== Q8SCW8 PHIKZ194 in Pseudomonas phage phiKZ ==

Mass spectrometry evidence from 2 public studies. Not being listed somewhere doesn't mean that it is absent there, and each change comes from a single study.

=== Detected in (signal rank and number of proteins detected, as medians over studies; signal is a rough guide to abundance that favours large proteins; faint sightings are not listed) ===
- cultured cells (Pseudomonas aeruginosa with Pseudomonas phage phiKZ) [rank 210 of 2700 (1 study)]

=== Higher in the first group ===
- phiKZ infection (5 min) vs uninfected, without Juk, in Pseudomonas aeruginosa cells grown in culture: 7.6-fold (n=3)

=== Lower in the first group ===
- Juk-expressing vs Juk-lacking cells, both infected with phiKZ for 5 min, in Pseudomonas aeruginosa cells grown in culture: 4.4-fold (n=3)